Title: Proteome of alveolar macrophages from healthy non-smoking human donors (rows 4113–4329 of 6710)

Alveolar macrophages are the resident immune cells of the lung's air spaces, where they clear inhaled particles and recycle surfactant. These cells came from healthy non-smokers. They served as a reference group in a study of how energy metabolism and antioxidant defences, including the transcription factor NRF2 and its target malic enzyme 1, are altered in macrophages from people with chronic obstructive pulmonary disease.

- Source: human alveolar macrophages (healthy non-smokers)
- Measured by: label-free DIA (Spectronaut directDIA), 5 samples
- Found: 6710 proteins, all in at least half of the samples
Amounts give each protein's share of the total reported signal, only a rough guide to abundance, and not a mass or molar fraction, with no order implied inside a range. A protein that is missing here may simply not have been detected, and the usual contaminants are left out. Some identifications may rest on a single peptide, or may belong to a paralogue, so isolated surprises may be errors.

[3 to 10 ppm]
- A2ML1 [A8K2U0]
- ABCC10 [Q5T3U5]
- ABCD4 [O14678]
- ACOT11 [Q8WXI4]
- AK4 [P27144]
- AKAP1 [Q92667]
- ALG3 [Q92685]
- ANKMY2 [Q8IV38]
- ANKRD13A [Q8IZ07]
- AOAH [P28039]
- APOM [O95445]
- ARL6IP6 [Q8N6S5]
- ARRDC1 [Q8N5I2]
- ASCC1 [Q8N9N2]
- ASPSCR1 [Q9BZE9]
- AVL9 [Q8NBF6]
- BAZ1A [Q9NRL2]
- BCL2L1 [Q07817]
- BET1 [O15155]
- BLOC1S5 [Q8TDH9]
- BLOC1S6 [Q9UL45]
- BSCL2 [Q96G97]
- BYSL [Q13895]
- C17orf75 [Q9HAS0]
- CASP3 [P42574]
- CASP6 [P55212]
- CBX1 [P83916]
- CDC40 [O60508]
- CDK18 [Q07002]
- CHAMP1 [Q96JM3]
- CHCHD1 [Q96BP2]
- CHMP2B [Q9UQN3]
- CIAO2A [Q9H5X1]
- CIMAP1B [A8MYP8]
- CLCN3 [P51790]
- CNEP1R1 [Q8N9A8]
- CNOT10 [Q9H9A5]
- CNOT3 [O75175]
- COA5 [Q86WW8]
- COL15A1 [P39059]
- COMTD1 [Q86VU5]
- CROT [Q9UKG9]
- CTPS1 [P17812]
- DCAF1 [Q9Y4B6]
- DCAF7 [P61962]
- DDX47 [Q9H0S4]
- DEGS1 [O15121]
- DMD [P11532]
- DNTTIP2 [Q5QJE6]
- DOCK4 [Q8N1I0]
- DPYD [Q12882]
- EIF1AX [P47813]
- ELP3 [Q9H9T3]
- ENY2 [Q9NPA8]
- EPG5 [Q9HCE0]
- EPHB2 [P29323]
- ERCC3 [P19447]
- ERG28 [Q9UKR5]
- ERICH3 [Q5RHP9]
- ETFRF1 [Q6IPR1]
- ETV6 [P41212]
- EXOSC6 [Q5RKV6]
- FAM8A1 [Q9UBU6]
- FARP1 [Q9Y4F1]
- FASTKD2 [Q9NYY8]
- FGD4 [Q96M96]
- FHIT [P49789]
- FHOD1 [Q9Y613]
- FRG1 [Q14331]
- FXR2 [P51116]
- GGCX [P38435]
- GIMAP8 [Q8ND71]
- GLDN [Q6ZMI3]
- GLE1 [Q53GS7]
- GOLGA4 [Q13439]
- GSDMA [Q96QA5]
- GYS1 [P13807]
- HACL1 [Q9UJ83]
- HAVCR2 [Q8TDQ0]
- HBS1L [Q9Y450]
- HCAR2 [Q8TDS4]
- HRG [P04196]
- HYPK [Q9NX55]
- ICMT [O60725]
- IFI44 [Q8TCB0]
- ILKAP [Q9H0C8]
- IQSEC1 [Q6DN90]
- ITGA2 [P17301]
- ITGAE [P38570]
- KDELR2 [P33947]
- KRAS [P01116]
- LCLAT1 [Q6UWP7]
- LCN2 [P80188]
- LILRA6 [Q6PI73]
- LILRB4 [Q8NHJ6]
- LMBRD2 [Q68DH5]
- LRCH3 [Q96II8]
- LRP1B [Q9NZR2]
- LYRM7 [Q5U5X0]
- LYSET [Q8N6I4]
- MAK16 [Q9BXY0]
- MAPK13 [O15264]
- MARS2 [Q96GW9]
- MGMT [P16455]
- MIEN1 [Q9BRT3]
- MKNK1 [Q9BUB5]
- MLF1 [P58340]
- MPRIP [Q6WCQ1]
- MRPS14 [O60783]
- MRPS18C [Q9Y3D5]
- MSH2 [P43246]
- MT-CO3 [P00414]
- MT-CYB [P00156]
- MTFR1L [Q9H019]
- MTMR3 [Q13615]
- MVD [P53602]
- NCBP2 [P52298]
- NME2P1 [O60361]
- NOP10 [Q9NPE3]
- NQO1 [P15559]
- NSA2 [O95478]
- NUB1 [Q9Y5A7]
- NUDT3 [O95989]
- NUDT6 [P53370]
- OLR1 [P78380]
- OTUD6B [Q8N6M0]
- PATL1 [Q86TB9]
- PDCD5 [O14737]
- PEX5 [P50542]
- PFDN4 [Q9NQP4]
- PGS1 [Q32NB8]
- PHIP [Q8WWQ0]
- PIN4 [Q9Y237]
- PIP5K1C [O60331]
- PNKP [Q96T60]
- POSTN [Q15063]
- PPP1R10 [Q96QC0]
- PPP4R1 [Q8TF05]
- PPP4R2 [Q9NY27]
- PRKCB [P05771]
- PRORP [O15091]
- PTDSS2 [Q9BVG9]
- PTGR2 [Q8N8N7]
- PTPRA [P18433]
- PTRH1 [Q86Y79]
- PVR [P15151]
- PXK [Q7Z7A4]
- RABGEF1 [Q9UJ41]
- RABGGTB [P53611]
- RBM26 [Q5T8P6]
- RCSD1 [Q6JBY9]
- RPL7L1 [Q6DKI1]
- RPS6KA4 [O75676]
- RRAGB [Q5VZM2]
- RRP1B [Q14684]
- RSPH4A [Q5TD94]
- RUNX1 [Q01196]
- SBF1 [O95248]
- SCLT1 [Q96NL6]
- SCLY [Q96I15]
- SEPHS2 [Q99611]
- SERINC1 [Q9NRX5]
- SFN [P31947]
- SFT2D1 [Q8WV19]
- SH2B2 [O14492]
- SIGLEC9 [Q9Y336]
- SIRT5 [Q9NXA8]
- SLC2A3 [P11169]
- SLC30A6 [Q6NXT4]
- SLC35A2 [P78381]
- SLC43A2 [Q8N370]
- SLC4A1AP [Q9BWU0]
- SLMAP [Q14BN4]
- SMAP [O00193]
- SMIM12 [Q96EX1]
- SPRYD7 [Q5W111]
- SRGAP2 [O75044]
- SSH3 [Q8TE77]
- STK38 [Q15208]
- STRN3 [Q13033]
- SUGP2 [Q8IX01]
- SUN1 [O94901]
- TASOR [Q9UK61]
- TAX1BP3 [O14907]
- TBC1D17 [Q9HA65]
- TCEAL3 [Q969E4]
- TDRKH [Q9Y2W6]
- THAP11 [Q96EK4]
- THOC3 [Q96J01]
- TIMM22 [Q9Y584]
- TMEM19 [Q96HH6]
- TMEM222 [Q9H0R3]
- TMEM243 [Q9BU79]
- TMEM258 [P61165]
- TMEM53 [Q6P2H8]
- TMEM62 [Q0P6H9]
- TMEM97 [Q5BJF2]
- TRIM65 [Q6PJ69]
- TRIR [Q9BQ61]
- TSR1 [Q2NL82]
- TTF2 [Q9UNY4]
- TUBB1 [Q9H4B7]
- UBA5 [Q9GZZ9]
- UPF2 [Q9HAU5]
- UTP15 [Q8TED0]
- VPS37A [Q8NEZ2]
- VPS37B [Q9H9H4]
- VRK1 [Q99986]
- WDR41 [Q9HAD4]
- XPC [Q01831]
- XRCC1 [P18887]
- YIPF5 [Q969M3]
- ZFYVE21 [Q9BQ24]
- ZMYND8 [Q9ULU4]
- ZNF143 [P52747]
- ZPR1 [O75312]
- ZRANB2 [O95218]